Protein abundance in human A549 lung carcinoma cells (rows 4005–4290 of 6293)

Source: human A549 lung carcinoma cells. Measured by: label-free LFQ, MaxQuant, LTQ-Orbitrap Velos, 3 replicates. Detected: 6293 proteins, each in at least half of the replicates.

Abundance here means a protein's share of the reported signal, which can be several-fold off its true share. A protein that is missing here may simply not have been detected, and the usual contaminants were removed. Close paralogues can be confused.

Gene	Name	Abundance (ppm)	Found in
FCHO2	F-BAR domain only protein 2	14	2/3
SCAMP2	Secretory carrier-associated membrane protein 2	14	2/3
PGGT1B	Geranylgeranyl transferase type-1 subunit beta	14	3/3
ANAPC2	Anaphase-promoting complex subunit 2	14	3/3
RABIF	Guanine nucleotide exchange factor MSS4	14	3/3
EXOC3	Exocyst complex component 3	14	2/3
LAMTOR5	Ragulator complex protein LAMTOR5	14	3/3
SH3BP4	SH3 domain-binding protein 4	14	3/3
ISCU	Iron-sulfur cluster assembly enzyme ISCU	14	3/3
WDR59	GATOR2 complex protein WDR59	14	3/3
TRMT11	tRNA (guanine(10)-N(2))-methyltransferase TRMT11	14	3/3
DCP1A	mRNA-decapping enzyme 1A	14	3/3
EXOG	Nuclease EXOG, mitochondrial	14	3/3
PDCD4	Programmed cell death protein 4	14	3/3
EHMT2	Histone-lysine N-methyltransferase EHMT2	14	3/3
MSI1	RNA-binding protein Musashi homolog 1	14	3/3
NFX1	Transcriptional repressor NF-X1	14	3/3
H1-5	Histone H1.5	14	3/3
CCNY	Cyclin-Y	14	3/3
VEZT	Vezatin	14	3/3
FAH	Fumarylacetoacetase	14	3/3
UBL5	Ubiquitin-like protein 5	14	2/3
SNAP29	Synaptosomal-associated protein 29	14	3/3
IVD	Isovaleryl-CoA dehydrogenase, mitochondrial	14	3/3
CBR3	Carbonyl reductase [NADPH] 3	14	3/3
CDCA2	Cell division cycle-associated protein 2	14	3/3
GCC1	GRIP and coiled-coil domain-containing protein 1	14	3/3
RNF181	E3 ubiquitin-protein ligase RNF181	14	2/3
PTPMT1	Phosphatidylglycerophosphatase and protein-tyrosine phosphatase 1	14	3/3
TPRKB	EKC/KEOPS complex subunit TPRKB	14	3/3
TMA7	Translation machinery-associated protein 7	14	2/3
PBXIP1	Pre-B-cell leukemia transcription factor-interacting protein 1	14	3/3
EPHB2	Ephrin type-B receptor 2	14	3/3
RAPGEF6	Rap guanine nucleotide exchange factor 6	14	3/3
WARS2	Tryptophan--tRNA ligase, mitochondrial	14	3/3
RRP15	RRP15-like protein	14	3/3
NRP2	Neuropilin-2	14	3/3
WDR6	tRNA (34-2'-O)-methyltransferase regulator WDR6	14	3/3
COPS7A	COP9 signalosome complex subunit 7a	14	3/3
UQCC1	Ubiquinol-cytochrome c reductase complex assembly factor 1	14	3/3
NAT14	Probable N-acetyltransferase 14	14	3/3
ARFRP1	ADP-ribosylation factor-related protein 1	14	3/3
APPL2	DCC-interacting protein 13-beta	14	3/3
RXRB	Retinoic acid receptor RXR-beta	14	3/3
CDKN2AIPNL	CDKN2AIP N-terminal-like protein	14	2/3
HTRA2	Serine protease HTRA2, mitochondrial	14	3/3
MORC2	ATPase MORC2	14	3/3
ATL1	Atlastin-1	14	2/3
NEMP1	Nuclear envelope integral membrane protein 1	14	2/3
TDRD7	Tudor domain-containing protein 7	14	3/3
SYF2	Pre-mRNA-splicing factor SYF2	14	3/3
DDAH1	N(G),N(G)-dimethylarginine dimethylaminohydrolase 1	14	3/3
RBM45	RNA-binding protein 45	14	3/3
PDZD11	PDZ domain-containing protein 11	14	2/3
MASTL	Serine/threonine-protein kinase greatwall	14	3/3
CASP2	Caspase-2	14	3/3
LSM1	U6 snRNA-associated Sm-like protein LSm1	14	3/3
IWS1	Protein IWS1 homolog	14	3/3
PEX3	Peroxisomal biogenesis factor 3	13	3/3
DCXR	L-xylulose reductase	13	3/3
MUC5AC	Mucin 5AC, oligomeric mucus/gel-forming	13	3/3
RSRC1	Serine/Arginine-related protein 53	13	2/3
COQ6	Ubiquinone biosynthesis monooxygenase COQ6, mitochondrial	13	3/3
LSM12	Protein LSM12	13	3/3
NFATC2IP	NFATC2-interacting protein	13	3/3
GLRX	Glutaredoxin-1	13	2/3
SPNS1	Protein spinster homolog 1	13	2/3
FYCO1	FYVE and coiled-coil domain-containing protein 1	13	3/3
FARS2	Phenylalanine--tRNA ligase, mitochondrial	13	3/3
DPH5	Diphthine methyl ester synthase	13	3/3
TBC1D4	TBC1 domain family member 4	13	3/3
KMT2B	Histone-lysine N-methyltransferase 2B	13	3/3
MAPK9	Mitogen-activated protein kinase 9	13	3/3
PHKA1	Phosphorylase b kinase regulatory subunit alpha, skeletal muscle isoform	13	3/3
KIF3B	Kinesin-like protein KIF3B	13	3/3
WRNIP1	ATPase WRNIP1	13	3/3
HPS3	BLOC-2 complex member HPS3	13	3/3
HMCES	Abasic site processing protein HMCES	13	3/3
HBS1L	HBS1-like protein	13	3/3
PPP2R1B	Serine/threonine-protein phosphatase 2A 65 kDa regulatory subunit A beta isoform	13	3/3
SOS1	Son of sevenless homolog 1	13	3/3
FN3K	Fructosamine-3-kinase	13	3/3
NAF1	H/ACA ribonucleoprotein complex non-core subunit NAF1	13	3/3
UBE2R2	Ubiquitin-conjugating enzyme E2 R2	13	3/3
PRPF18	Pre-mRNA-splicing factor 18	13	3/3
CABIN1	Calcineurin-binding protein cabin-1	13	3/3
PKD2	Polycystin-2	13	3/3
CREB1	Cyclic AMP-responsive element-binding protein 1	13	3/3
LEMD2	LEM domain-containing protein 2	13	3/3
TIMM17B	Mitochondrial import inner membrane translocase subunit Tim17-B	13	3/3
OTUD6B	Deubiquitinase OTUD6B	13	3/3
CAMSAP1	Calmodulin-regulated spectrin-associated protein 1	13	3/3
RGPD3	RanBP2-like and GRIP domain-containing protein 3	13	3/3
TUBGCP5	Gamma-tubulin complex component 5	13	3/3
LRRC8D	Volume-regulated anion channel subunit LRRC8D	13	3/3
BRD2	Bromodomain-containing protein 2	13	3/3
DDX49	Probable ATP-dependent RNA helicase DDX49	13	3/3
HIKESHI	Protein Hikeshi	13	3/3
ALG10/ALG10B	Dol-P-Glc:Glc(2)Man(9)GlcNAc(2)-PP-Dol alpha-1,2-glucosyltransferase	13	2/3
ACYP1	Acylphosphatase-1	13	3/3
WASF2	Actin-binding protein WASF2	13	3/3
COG1	Conserved oligomeric Golgi complex subunit 1	13	3/3
PLPBP	Pyridoxal phosphate homeostasis protein	13	3/3
DIAPH3	Protein diaphanous homolog 3	13	3/3
CBR4	3-oxoacyl-[acyl-carrier-protein] reductase	13	3/3
FMNL2	Formin-like protein 2	13	3/3
RALGAPA1	Ral GTPase-activating protein subunit alpha-1	13	3/3
GUSB	Beta-glucuronidase	13	3/3
OGFOD3	2-oxoglutarate and iron-dependent oxygenase domain-containing protein 3	13	2/3
DAPK1	Death-associated protein kinase 1	13	2/3
C3orf38	Uncharacterized protein C3orf38	13	3/3
URM1	Ubiquitin-related modifier 1	13	2/3
GOSR2	Golgi SNAP receptor complex member 2	13	3/3
NDUFB5	NADH dehydrogenase [ubiquinone] 1 beta subcomplex subunit 5, mitochondrial	13	3/3
S100A3	Protein S100-A3	13	2/3
AUP1	Lipid droplet-regulating VLDL assembly factor AUP1	13	3/3
PDRG1	p53 and DNA damage-regulated protein 1	13	3/3
LIPA	Lysosomal acid lipase/cholesteryl ester hydrolase	13	2/3
CACNA2D1	Voltage-dependent calcium channel subunit alpha-2/delta-1	13	3/3
TAFAZZIN	Tafazzin	13	2/3
FKBP8	Peptidyl-prolyl cis-trans isomerase FKBP8	13	3/3
SPIN1	Spindlin-1	13	3/3
PON3	Serum paraoxonase/lactonase 3	13	3/3
RALA	Ras-related protein Ral-A	13	3/3
MIX23	Protein MIX23	13	3/3
PAXX	Protein PAXX	13	3/3
MRPL2	Large ribosomal subunit protein uL2m	13	3/3
DUS2	tRNA-dihydrouridine(20) synthase [NAD(P)+]-like	13	3/3
ATM	Serine-protein kinase ATM	13	3/3
RASAL2	Ras GTPase-activating protein nGAP	13	2/3
ARHGEF28	Rho guanine nucleotide exchange factor 28	13	2/3
CINP	Cyclin-dependent kinase 2-interacting protein	13	2/3
CFAP298	Cilia- and flagella-associated protein 298	13	3/3
ENGASE	Cytosolic endo-beta-N-acetylglucosaminidase	13	3/3
UBAC1	Ubiquitin-associated domain-containing protein 1	13	3/3
PHC3	Polyhomeotic-like protein 3	13	3/3
CWF19L1	CWF19-like protein 1	13	3/3
CDC37L1	Hsp90 co-chaperone Cdc37-like 1	13	3/3
GABARAP	Gamma-aminobutyric acid receptor-associated protein	13	2/3
MED4	Mediator of RNA polymerase II transcription subunit 4	13	3/3
MED15	Mediator of RNA polymerase II transcription subunit 15	13	3/3
ZC3H13	Zinc finger CCCH domain-containing protein 13	13	3/3
FOXRED1	FAD-dependent oxidoreductase domain-containing protein 1	13	3/3
MRPL51	Large ribosomal subunit protein mL51	13	2/3
LPCAT3	Lysophospholipid acyltransferase 5	13	3/3
CDC45	Cell division control protein 45 homolog	13	3/3
BAG1	BAG family molecular chaperone regulator 1	13	2/3
SEC14L1	SEC14-like protein 1	12	3/3
PEG10	Retrotransposon-derived protein PEG10	12	3/3
BRD3	Bromodomain-containing protein 3	12	3/3
DHX34	Probable ATP-dependent RNA helicase DHX34	12	2/3
ALG6	Dolichyl pyrophosphate Man9GlcNAc2 alpha-1,3-glucosyltransferase	12	3/3
CYP20A1	Cytochrome P450 20A1	12	3/3
RHBDF2	Inactive rhomboid protein 2	12	3/3
CHMP2B	Charged multivesicular body protein 2b	12	2/3
FBXO11	F-box only protein 11	12	3/3
RBPMS	RNA-binding protein with multiple splicing	12	3/3
ULK3	Serine/threonine-protein kinase ULK3	12	3/3
CAPN7	Calpain-7	12	3/3
ZNHIT6	Box C/D snoRNA protein 1	12	3/3
PLEKHA1	Pleckstrin homology domain-containing family A member 1	12	2/3
NMRAL1	NmrA-like family domain-containing protein 1	12	3/3
ZNF346	Zinc finger protein 346	12	3/3
WAC	WW domain-containing adapter protein with coiled-coil	12	2/3
ARL6	ADP-ribosylation factor-like protein 6	12	3/3
INTS10	Integrator complex subunit 10	12	3/3
EXOC6B	Exocyst complex component 6B	12	3/3
GSKIP	GSK3B-interacting protein	12	2/3
FUCA2	Plasma alpha-L-fucosidase	12	2/3
MTMR2	Phosphatidylinositol-3,5-bisphosphate 3-phosphatase MTMR2	12	3/3
GCNT3	Beta-1,3-galactosyl-O-glycosyl-glycoprotein beta-1,6-N-acetylglucosaminyltransferase 3	12	2/3
RAPH1	Ras-associated and pleckstrin homology domains-containing protein 1	12	2/3
SFR1	Swi5-dependent recombination DNA repair protein 1 homolog	12	3/3
MRPS28	Small ribosomal subunit protein bS1m	12	3/3
KIF20A	Kinesin-like protein KIF20A	12	3/3
NTAQ1	Protein N-terminal glutamine amidohydrolase	12	2/3
ESS2	Splicing factor ESS-2 homolog	12	3/3
CD109	CD109 antigen	12	2/3
ATG2A	Autophagy-related protein 2 homolog A	12	3/3
MGST2	Microsomal glutathione S-transferase 2	12	2/3
CCDC102A	Coiled-coil domain-containing protein 102A	12	2/3
LSM14B	Protein LSM14 homolog B	12	3/3
C5orf22	UPF0489 protein C5orf22	12	2/3
FAM3C	Protein FAM3C	12	3/3
BORCS5	BLOC-1-related complex subunit 5	12	2/3
SMG7	Nonsense-mediated mRNA decay factor SMG7	12	3/3
TDP2	Tyrosyl-DNA phosphodiesterase 2	12	3/3
CEP44	Centrosomal protein of 44 kDa	12	2/3
KCTD15	BTB/POZ domain-containing protein KCTD15	12	2/3
GPR89A/GPR89B	Golgi pH regulator A	12	3/3
DVL2	Segment polarity protein dishevelled homolog DVL-2	12	3/3
ERCC1	DNA excision repair protein ERCC-1	12	2/3
INTS11	Integrator complex subunit 11	12	3/3
ACSS2	Acetyl-coenzyme A synthetase, cytoplasmic	12	3/3
GATB	Glutamyl-tRNA(Gln) amidotransferase subunit B, mitochondrial	12	2/3
MAN1B1	Endoplasmic reticulum mannosyl-oligosaccharide 1,2-alpha-mannosidase	12	3/3
TMEM256	Transmembrane protein 256	12	2/3
YBEY	Endoribonuclease YbeY	12	3/3
CADM1	Cell adhesion molecule 1	12	3/3
PTGES	Prostaglandin E synthase	12	3/3
SLC35B2	Adenosine 3'-phospho 5'-phosphosulfate transporter 1	12	3/3
XPO6	Exportin-6	12	3/3
CLK1	Dual specificity protein kinase CLK1	12	3/3
NCDN	Neurochondrin	12	3/3
EZH2	Histone-lysine N-methyltransferase EZH2	12	3/3
YIPF5	Protein YIPF5	12	2/3
TRMT1	tRNA (guanine(26)-N(2))-dimethyltransferase	12	3/3
ATP6V1D	V-type proton ATPase subunit D	12	3/3
WWC1	Protein KIBRA	12	3/3
LLGL1	Lethal(2) giant larvae protein homolog 1	12	3/3
SKA3	Spindle and kinetochore-associated protein 3	12	3/3
STAMBPL1	AMSH-like protease	12	3/3
AJUBA	LIM domain-containing protein ajuba	12	3/3
MED9	Mediator of RNA polymerase II transcription subunit 9	12	2/3
EPHX2	Bifunctional epoxide hydrolase 2	12	3/3
MCM3AP	Germinal-center associated nuclear protein	12	3/3
LRRC8C	Volume-regulated anion channel subunit LRRC8C	12	3/3
PHLDA1	Pleckstrin homology-like domain family A member 1	12	2/3
TMED4	Transmembrane emp24 domain-containing protein 4	12	3/3
ELOA	Elongin-A	12	3/3
PDHX	Pyruvate dehydrogenase protein X component, mitochondrial	12	3/3
FNBP4	Formin-binding protein 4	12	3/3
WDR45B	WD repeat domain phosphoinositide-interacting protein 3	12	3/3
CIAO3	Cytosolic iron-sulfur assembly component 3	12	2/3
PQBP1	Polyglutamine-binding protein 1	12	2/3
FUCA1	Tissue alpha-L-fucosidase	12	2/3
KLHDC4	Kelch domain-containing protein 4	12	3/3
NDC80	Kinetochore protein NDC80 homolog	12	3/3
RAB29	Ras-related protein Rab-7L1	12	2/3
RNASEH2C	Ribonuclease H2 subunit C	12	2/3
RABGEF1	Rab5 GDP/GTP exchange factor	12	3/3
AKT1S1	Proline-rich AKT1 substrate 1	12	3/3
CNNM4	Metal transporter CNNM4	12	2/3
EML1	Echinoderm microtubule-associated protein-like 1	12	3/3
BACC1	BPTF-associated chromatin complex component 1	12	3/3
POGLUT1	Protein O-glucosyltransferase 1	12	3/3
WDR48	WD repeat-containing protein 48	12	3/3
SCAMP1	Secretory carrier-associated membrane protein 1	12	3/3
STAT2	Signal transducer and activator of transcription 2	12	3/3
GATAD2A	Transcriptional repressor p66-alpha	12	3/3
COQ3	Ubiquinone biosynthesis O-methyltransferase, mitochondrial	12	3/3
NCS1	Neuronal calcium sensor 1	12	3/3
PIGK	GPI-anchor transamidase	12	3/3
PRPF38B	Pre-mRNA-splicing factor 38B	12	3/3
KDSR	3-ketodihydrosphingosine reductase	12	3/3
GPATCH8	G patch domain-containing protein 8	12	3/3
TSPYL1	Testis-specific Y-encoded-like protein 1	12	3/3
TRAPPC3	Trafficking protein particle complex subunit 3	12	3/3
NKAP	NF-kappa-B-activating protein	12	3/3
ATF7IP	Activating transcription factor 7-interacting protein 1	12	3/3
HIP1R	Huntingtin-interacting protein 1-related protein	12	3/3
TSPAN6	Tetraspanin-6	12	3/3
ATR	Serine/threonine-protein kinase ATR	12	3/3
ASCC2	Activating signal cointegrator 1 complex subunit 2	12	3/3
PRPF39	Pre-mRNA-processing factor 39	12	3/3
RMDN2	Regulator of microtubule dynamics protein 2	12	3/3
LAPTM4A	Lysosomal-associated transmembrane protein 4A	12	2/3
MTMR1	Phosphatidylinositol-3-phosphate phosphatase MTMR1	12	3/3
DGKA	Diacylglycerol kinase alpha	12	3/3
QRSL1	Glutamyl-tRNA(Gln) amidotransferase subunit A, mitochondrial	12	3/3
DNPEP	Aspartyl aminopeptidase	12	3/3
AFTPH	Aftiphilin	12	3/3
KDM5C	Lysine-specific demethylase 5C	12	3/3
KHDRBS3	KH domain-containing, RNA-binding, signal transduction-associated protein 3	12	3/3
RBMS2	RNA-binding motif, single-stranded-interacting protein 2	12	2/3
LYRM7	Complex III assembly factor LYRM7	12	3/3
ZBTB38	Zinc finger and BTB domain-containing protein 38	12	2/3
AARSD1	Alanyl-tRNA editing protein Aarsd1	12	3/3
BDH1	D-beta-hydroxybutyrate dehydrogenase, mitochondrial	12	3/3
COA3	Cytochrome c oxidase assembly factor 3 homolog, mitochondrial	11	2/3
MRPL33	Large ribosomal subunit protein bL33m	11	3/3
MAP7D3	MAP7 domain-containing protein 3	11	3/3
METTL16	RNA N(6)-adenosine-methyltransferase METTL16	11	3/3
PTDSS2	Phosphatidylserine synthase 2	11	3/3
TEAD1	Transcriptional enhancer factor TEF-1	11	3/3
COL12A1	Collagen alpha-1(XII) chain	11	3/3
RFT1	Man(5)GlcNAc(2)-PP-dolichol translocation protein RFT1	11	3/3
ZC3HAV1L	Zinc finger CCCH-type antiviral protein 1-like	11	3/3
DSN1	Kinetochore-associated protein DSN1 homolog	11	3/3
RDH14	Retinol dehydrogenase 14	11	3/3
DUS3L	tRNA-dihydrouridine(47) synthase [NAD(P)(+)]-like	11	3/3
TTI1	TELO2-interacting protein 1 homolog	11	3/3
ERCC5	DNA excision repair protein ERCC-5	11	3/3
CTU2	Cytoplasmic tRNA 2-thiolation protein 2	11	3/3
LYSMD2	LysM and putative peptidoglycan-binding domain-containing protein 2	11	3/3
USE1	Vesicle transport protein USE1	11	3/3